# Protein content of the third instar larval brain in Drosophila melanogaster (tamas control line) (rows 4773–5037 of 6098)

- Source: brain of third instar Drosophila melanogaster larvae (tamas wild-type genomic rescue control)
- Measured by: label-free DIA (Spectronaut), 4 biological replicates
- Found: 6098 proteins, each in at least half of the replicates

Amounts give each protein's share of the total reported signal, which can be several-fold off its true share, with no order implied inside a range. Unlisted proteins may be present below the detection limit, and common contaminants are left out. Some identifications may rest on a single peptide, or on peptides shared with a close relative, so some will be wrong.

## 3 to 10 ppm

| gene | protein id | protein name |
| --- | --- | --- |
| 24639695 | Q9W4J7 | Uncharacterized protein |
| AAF47782 | B7Z0B2 | Uncharacterized protein, isoform E |
| Ack | Q9VZI2 | Activated Cdc42 kinase Ack |
| Acox57D-d | Q9W2G8 | Acyl-coenzyme A oxidase |
| ACSL1 | E2QCY2 | Long-chain-fatty-acid--CoA ligase |
| Agps | Q9V778 | Alkylglycerone-phosphate synthase |
| Agxt | Q9W3Z3 | Alanine--glyoxylate aminotransferase |
| AlaRS-m | Q9VRJ1 | Alanine--tRNA ligase, mitochondrial |
| AlkB | Q7KUZ2 | AlkB, isoform A |
| alpha-Est5 | A0A0B4K6V8 | Alpha-Esterase-5, isoform B |
| Amnionless | Q9VPN2 | Protein amnionless |
| anon-EST:Posey64 | Q9VZJ4 | Uncharacterized protein, isoform B |
| anon-WO0118547.230 | Q8MSC8 | LD14533p |
| ari-1 | Q94981 | E3 ubiquitin-protein ligase ariadne-1 |
| Arp5 | Q9VEC3 | Actin-related protein 5 |
| Atg13 | Q9VHR6 | Autophagy-related protein 13 homolog |
| Atg14 | Q9VAP6 | Autophagy-related 14 |
| Atg4b | Q9VF80 | Cysteine protease |
| AttA/AttB | P45884 | Attacin-A |
| BcDNA:GH03108 | Q9W0X8 | DnaJ homolog subfamily C member 21 |
| BcDNA:GH06235 | B7Z0Z7 | Venom dipeptidyl peptidase 4 |
| BcDNA:LD29015 | Q5LJQ3 | Uncharacterized protein, isoform C |
| BcDNA:RH44966 | Q9W257 | RH13652p |
| bdl | Q9U4G1 | Protein borderless |
| betaGlu | Q9V9T9 | Beta-glucuronidase |
| CC4 | Q9VX35 | LD36501p |
| Ccz1 | Q9VZL5 | Vacuolar fusion protein CCZ1 homolog |
| Cep97 | Q9VQV7 | Centrosomal protein 97kDa, isoform B |
| CG10727 | Q9VRR3 | Uncharacterized protein, isoform A |
| CG11141 | Q6NLL1 | WD repeat-containing protein CG11141 |
| CG14803 | O46089 | Protein MMS22-like |
| CG15197 | Q9VZ05 | LP13185p |
| CG15785 | M9MS70 | Uncharacterized protein, isoform C |
| CG17059 | Q7JVR7 | COP9 signalosome complex subunit 9 homolog |
| CG17973 | Q9VLV6 | LD40565p |
| CG1827 | Q8MR45 | Putative N(4)-(beta-N-acetylglucosaminyl)-L-asparaginase CG1827 |
| CG32281 | Q8IRE4 | tRNA (guanine(37)-N(1))-methyltransferase |
| CG32689 | B7Z138 | Uncharacterized protein, isoform D |
| CG34384 | A8JQ65 | Diacylglycerol kinase eta |
| CG40289 | A0A0B4KEC2 | Uncharacterized protein, isoform C |
| CG43867 | Q9W5D0 | Uncharacterized protein CG43867 |
| CG45076 | C0HK92 | Uncharacterized protein CG45076 |
| CG5226 | A1ZB95 | Transporter |
| CG6729 | Q9VKQ6 | Nonsense-mediated mRNA decay factor SMG8 |
| CG8135 | Q8MRQ4 | LMBR1 domain-containing protein 2 homolog |
| Cog6 | Q9V564 | Conserved oligomeric Golgi complex subunit 6 |
| Coq5 | Q9VYF8 | 2-methoxy-6-polyprenyl-1,4-benzoquinol methylase, mitochondrial |
| Cow | Q9VCR3 | Proteoglycan Cow |
| CRIF | Q9VP13 | 39S ribosomal protein L59, mitochondrial |
| CT34370 | Q9VR55 | LD29159p |
| Cyp6a17 | Q9V770 | Probable cytochrome P450 6a17 |
| Cyp6a9 | Q27594 | Cytochrome P450 6a9 |
| Cyp9h1 | Q9V6H1 | Probable cytochrome P450 9h1 |
| Cyt-b5-r | P19967 | Cytochrome b5-related protein |
| D12 | Q9VLL1 | D12 |
| Dbp45A | Q07886 | Probable ATP-dependent RNA helicase Dbp45A |
| didum | A1Z6Z8 | Dilute class unconventional myosin, isoform C |
| Dlip1 | Q9W381 | Dorsal interacting protein 1, isoform A |
| Dmel\CG10338 | Q9VJ63 | FI20169p1 |
| Dmel\CG10353 | M9PGX9 | Anoctamin |
| Dmel\CG10877 | Q9VDL4 | LP04613p |
| Dmel\CG11180 | A0A0B4LG45 | Uncharacterized protein, isoform B |
| Dmel\CG11586 | Q9VZF0 | LD44732p |
| Dmel\CG11737 | Q9VHQ5 | RE12402p |
| Dmel\CG12010 | Q8IRD1 | AAA+ ATPase domain-containing protein |
| Dmel\CG12438 | Q9VLI3 | IP07829p |
| Dmel\CG12817 | Q0KI91 | EF-hand domain-containing protein |
| Dmel\CG12945 | A0A0B4KFJ0 | Uncharacterized protein, isoform C |
| Dmel\CG13126 | Q9VL60 | RE01590p |
| Dmel\CG13321 | Q7JZZ3 | RE03883p |
| Dmel\CG13667 | Q9VSJ5 | NADPH-dependent diflavin oxidoreductase 1 |
| Dmel\CG14630 | Q9W5B5 | Gamma-butyrobetaine dioxygenase |
| Dmel\CG14764 | Q7K0S1 | LD39211p |
| Dmel\CG15343 | Q9W3G8 | Pyridoxal 5'-phosphate synthase |
| Dmel\CG1673 | Q9VYD5 | Branched-chain-amino-acid aminotransferase |
| Dmel\CG17127 | Q9VKQ2 | Uncharacterized protein, isoform A |
| Dmel\CG17698 | A4V2C3 | calcium/calmodulin-dependent protein kinase |
| Dmel\CG17807 | Q9W232 | Alkylated DNA repair protein alkB homolog 8 |
| Dmel\CG2540 | Q9VYK7 | Gamma-glutamylcyclotransferase |
| Dmel\CG3009 | E1JJG5 | Phospholipase A2 |
| Dmel\CG3038 | Q8IRZ0 | Hexosyltransferase |
| Dmel\CG31637 | Q9VMC3 | LD35051p |
| Dmel\CG31709 | Q8IPE7 | LP04712p |
| Dmel\CG31800 | Q8INX1 | Uncharacterized protein |
| Dmel\CG32176 | Q9VVG9 | Uncharacterized protein |
| Dmel\CG3246 | Q9VQR0 | FI04421p |
| Dmel\CG32756 | Q95RH3 | LD29716p |
| Dmel\CG3534 | Q9VEQ0 | Xylulose kinase |
| Dmel\CG3744 | Q9VC19 | Uncharacterized protein, isoform D |
| Dmel\CG4230 | M9PB41 | Uncharacterized protein, isoform C |
| Dmel\CG42354 | M9PHV4 | Uncharacterized protein, isoform F |
| Dmel\CG43366 | A1Z6I3 | SERPIN domain-containing protein |
| Dmel\CG4563 | Q9W171 | RE01528p |
| Dmel\CG5080 | Q7K3E2 | LD34147p |
| Dmel\CG5880 | Q9VB73 | Palmitoyltransferase |
| Dmel\CG6184 | A0A0C4FEI3 | Uncharacterized protein, isoform F |
| Dmel\CG6607 | Q9VC66 | Coiled-coil domain-containing protein 128 |
| Dmel\CG6833 | Q9VUC3 | RNA exonuclease 4 |
| Dmel\CG6910 | Q9VTU9 | Inositol oxygenase |
| Dmel\CG7084 | Q9VD40 | RH23644p |
| Dmel\CG7379 | Q9VEF5 | Inhibitor of growth protein |
| Dmel\CG7785 | Q9VED7 | RE37682p |
| Dmel\CG7800 | Q9VHV3 | FI02011p |
| Dmel\CG7806 | Q9VLP5 | LD42916p |
| Dmel\CG8323 | Q7JZE8 | RE38146p |
| Dmel\CG8665 | Q9VIC9 | 10-formyltetrahydrofolate dehydrogenase |
| Dmel\CG8671 | A2VEG3 | IP16294p |
| Dmel\CG8675 | Q9VX62 | CG8675-PA |
| Dmel\CG9008 | Q8IP67 | Glucose-6-phosphate 1-epimerase |
| Dmel\CG9117 | Q9VMI8 | Metallo-beta-lactamase domain-containing protein 1 |
| Dmel\CG9646 | A1ZAP1 | FI21220p1 |
| Dmel\CG9701 | Q9VV98 | Cytosolic beta-glucosidase |
| Dnaaf5 | Q8INF7 | Dynein axonemal assembly factor 5 |
| dnt | Q9V422 | Tyrosine-protein kinase Dnt |
| drongo | B7Z005 | Drongo, isoform I |
| dsd | Q9VB20 | Distracted, isoform B |
| dve | Q8MLT6 | Defective proventriculus, isoform B |
| dx | Q23985 | Protein deltex |
| EcR | P34021 | Ecdysone receptor |
| Edem2 | Q9VK27 | alpha-1,2-Mannosidase |
| eEFSec | Q9W2H0 | Eukaryotic translation elongation factor, selenocysteine-specific |
| EG:100G10.1 | O76861 | EG:100G10.1 protein |
| EG:103E12.3 | M9PGK1 | Glycosyltransferase family 92 protein |
| EG:34F3.5 | O77436 | EG:34F3.5 protein |
| Eip75B | P17671 | Ecdysone-induced protein 75B, isoforms C/D |
| Eogt | Q9VQB7 | EGF domain-specific O-linked N-acetylglucosamine transferase |
| EP(3)3622 | Q9VU13 | LD45603p |
| Fad1 | Q8IR76 | FAD synthase |
| FAM21 | A1ZBW7 | WASH complex subunit 2 |
| fdl | Q8WSF3 | Probable beta-hexosaminidase fdl |
| frac | M9PHP7 | Faulty attraction, isoform F |
| FucT6 | Q9VYV5 | Alpha-(1,6)-fucosyltransferase |
| fwd | A0A4D6K881 | Four wheel drive, isoform E |
| G9a | M9PGH7 | G9a, isoform B |
| gdl | P22468 | Gonadal protein gdl |
| Gk2 | Q9W095 | Glycerol kinase |
| Glut1 | Q8IRI6 | Glucose transporter type 1 |
| Grip163 | Q9VTS3 | Grip163 |
| GstE7 | A1ZB72 | Glutathione S transferase E7 |
| Gtf3c3 | Q7JVW5 | LD44919p |
| GYCb100B | Q9VPA9 | LD24894p |
| HemK1 | Q9VMD3 | HemK methyltransferase 1, isoform A |
| Hmg-2 | Q9W2K8 | High mobility group protein 2 |
| Hmt4-20 | Q9W5E0 | Histone-lysine N-methyltransferase Suv4-20 |
| Hn | P17276 | Protein henna |
| Hsc20 | A8JNT7 | Heat shock protein cognate 20 |
| IntS14 | Q9VPY0 | Integrator complex subunit 14 |
| isoQC | Q86PD7 | Glutaminyl-peptide cyclotransferase |
| kek6 | A0A0B4KHL5 | Kekkon 6, isoform B |
| kmr | A0A0B4KGM4 | Kramer, isoform L |
| kraken | O18391 | Probable serine hydrolase |
| kumpel | Q9VBK2 | Kin of rumpel, isoform C |
| kuz | A8DZ02 | Kuzbanian, isoform F |
| l(3)mbt | Q9VB52 | LD05287p |
| Lcp3 | P07188 | Larval cuticle protein 3 |
| lute | A0A0B4KGU2 | Lute, isoform D |
| Mau2 | Q9VFC0 | MAU2 chromatid cohesion factor homolog |
| mdcds_8484 | M9PCP3 | Serine/threonine-protein kinase 11-interacting protein |
| MED18 | Q9XZT1 | Mediator of RNA polymerase II transcription subunit 18 |
| MED22 | Q9V439 | Mediator of RNA polymerase II transcription subunit 22 |
| MED31 | Q8IH24 | Mediator of RNA polymerase II transcription subunit 31 |
| Meltrin | Q6QU65 | ADAM metalloprotease |
| MESR4 | A0A0B4LFV9 | Misexpression suppressor of ras 4, isoform C |
| MET30 | Q9VJL9 | WD repeat domain-containing protein 83 |
| mira | Q9VDR7 | Miranda, isoform A |
| Mmp1 | A0A0B4JCU7 | Matrix metalloproteinase 1, isoform E |
| Mnt | E1JJD1 | Mnt, isoform G |
| Mp | E1JID9 | Multiplexin, isoform G |
| mRpL11 | Q9VFJ2 | Large ribosomal subunit protein uL11m |
| mrt | Q9VB49 | Martik, isoform A |
| mt:CoIII | P00417 | Cytochrome c oxidase subunit 3 |
| mt:ND5 | P18932 | NADH-ubiquinone oxidoreductase chain 5 |
| mt:ND6 | P18933 | NADH-ubiquinone oxidoreductase chain 6 |
| Mterf4 | Q8SXK0 | RE18748p |
| mtt | A0A0B4KF15 | Mangetout, isoform G |
| Myd88 | Q7K105 | LD20892p |
| natalisin | E2QD54 | Natalisin, isoform D |
| ND-MNLL | Q9W3N7 | Complex I-MNLL |
| NELF-B | Q9Y113 | Negative elongation factor B |
| Nep1 | Q9W436 | Neprilysin-1 |
| Nep2 | A0A0B4K692 | Neprilysin-2 |
| Nepl3 | Q9VMU6 | LD31822p |
| Neurochondrin | Q9VI25 | Neurochondrin homolog |
| Nmdar1 | Q24418 | Glutamate [NMDA] receptor subunit 1 |
| Nmdar2 | Q6IWN7 | NMDA receptor 2, isoform F |
| Nos | Q27571 | Nitric oxide synthase |
| NPF | Q9VET0 | Neuropeptide F |
| nvd | Q1JUZ1 | Cholesterol 7-desaturase nvd |
| Obp56e | A0A0B4LFW3 | Odorant-binding protein 56e, isoform B |
| Orc2 | Q24168 | Origin recognition complex subunit 2 |
| Panx | Q9W2H9 | Protein panoramix |
| Pask | Q95SH0 | GH26463p |
| Pebp1 | Q9VD01 | LP12095p |
| Pgant35A | Q8MVS5 | Polypeptide N-acetylgalactosaminyltransferase 35A |
| Pgant4 | Q8IA42 | N-acetylgalactosaminyltransferase 4 |
| PIG-Z | Q8MT80 | GPI mannosyltransferase 4 |
| pn | O18399 | EG:152A3.5 protein (Fbgn0003116 |
| Polr3H | Q9VTL6 | DNA-directed RNA polymerase III subunit RPC8 |
| Ppt2 | Q9VKH6 | Lysosomal thioesterase PPT2 homolog |
| Prestin | Q9VVM6 | FI18412p1 |
| Prim2 | Q9VPH2 | DNA primase large subunit |
| ProRS-m | Q9VZY9 | Prolyl-tRNA synthetase |
| Prp16 | Q9VY54 | RNA helicase |
| Psc | P35820 | Polycomb group protein Psc |
| RapGAP1 | A8DYW8 | Rap GTPase activating protein 1, isoform H |
| RasGAP1 | P48423 | GTPase-activating protein |
| Rbsn-5 | Q9VLS5 | LD29542p |
| red | Q961C8 | LD22649p |
| ref(2)P | P14199 | Protein ref(2)P |
| Regnase-1 | Q8T0D9 | LD08718p |
| RhoGAP18B | Q9VWL7 | Rho GTPase activating protein at 18B, isoform C |
| rn | Q9VI93 | Zinc finger protein rotund |
| RNaseX25 | Q9VSC3 | Ribonuclease X25 |
| Rnf146 | B7Z078 | E3 ubiquitin-protein ligase |
| robo2 | M9PC46 | Roundabout 2, isoform B |
| robo3 | M9PAZ7 | Roundabout 3, isoform C |
| Rpp30 | Q9VPM0 | GH06023p |
| ry | P10351 | Xanthine dehydrogenase |
| Saf6 | Q9VPT4 | SAGA factor-like TAF6 |
| Sarm | Q6IDD9 | NAD(+) hydrolase sarm1 |
| scat | Q9VLC0 | Vacuolar protein sorting-associated protein 54 |
| Sec6 | Q9V8K2 | Exocyst complex component 3 |
| SelR | Q8INK9 | Methionine-R-sulfoxide reductase B1 |
| Septin5 | Q7KLG8 | Septin |
| side-VII | Q9VH85 | GH14967p |
| SKIP | A0A0B4K6C1 | Shal K[+] channel interacting protein, isoform G |
| sktl | Q9W2R3 | Phosphatidylinositol 4-phosphate 5-kinase type-1 sktl |
| Slc45-1 | Q9VSV1 | LP09277p |
| Sld5 | Q9VBI1 | DNA replication complex GINS protein SLD5 |
| sli | P24014 | Protein slit |
| slmb | A0A0B4KHK1 | Supernumerary limbs, isoform B |
| Snup | B7Z0I7 | Snurportin-1 |
| SPH208 | Q8IP30 | Peptidase S1 domain-containing protein |
| spin | Q9GQQ0 | Protein spinster |
| Spn43Ab | A1Z6V5 | FI01422p |
| sut1 | Q7KK97 | LD44652p |
| SWIP | Q9VXH9 | WASH complex subunit 4 |
| Taf10b | Q9XZT7 | Transcription initiation factor TFIID subunit 10b |
| Taf12 | P49905 | Transcription initiation factor TFIID subunit 12 |
| Tdc2 | A1Z6N4 | MIP05841p |
| tefu | Q5EAK6 | Serine/threonine-protein kinase ATM |
| Tep3 | Q9VLY7 | TEP1-F |
| TfIIEbeta | E1JIC9 | Transcription initiation factor IIE subunit beta |
| Tim9b | Q9Y0V3 | Mitochondrial import inner membrane translocase subunit Tim10B |
| Tmem43 | Q9VSB9 | Transmembrane protein 43 homolog |
| tok | Q9VC47 | Protein tolkin |
| Tpc1 | Q7K0L7 | Mitochondrial thiamine pyrophosphate carrier |
| Tret1 | A1Z8N1 | Trehalose transporter 1 |
| Trf2 | M9PHD8 | TATA box-binding protein-like 1 |
| trn | M9PFH7 | Tartan, isoform B |
| trus | Q9VG62 | Toys are us |
| Trxr2 | Q9VNT5 | Thioredoxin reductase 2, mitochondrial |
| Tti1 | Q9VH80 | Uncharacterized protein |
| tweek | M9MRK7 | Tweek, isoform H |
| unc80 | Q9VB11 | Protein unc-80 homolog |
| VGlut | Q9VQC0 | Vesicular glutamate transporter, isoform A |
| Vps39 | Q9VEA2 | Vacuolar protein sorting-associated protein 39 homolog |
| waw | Q9VRH6 | Translation factor waclaw, mitochondrial |
| Wdr62 | A8DYT1 | WD repeat domain 62, isoform D |
| wech | Q9V4M2 | Protein wech |
| yata | Q9VAH7 | N-terminal kinase-like protein |
| Zif | Q9VI24 | LD25151p |
| Zip102B | Q9V4C6 | Zinc/iron regulated transporter-related protein 102B, isoform E |
| Zip71B | A4IJ72 | IP18018p |
| Zyx | Q8T0F5 | LD06023 isoform |